**TG 16:0_18:1_21:0**

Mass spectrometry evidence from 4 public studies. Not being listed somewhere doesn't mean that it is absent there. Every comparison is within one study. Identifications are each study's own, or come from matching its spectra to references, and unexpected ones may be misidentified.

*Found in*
- skeletal muscle (Danio rerio); 1 study
- bone (Homo sapiens); 1 study
- liver (Mus musculus); 1 study
- blood plasma (Mus musculus); 1 study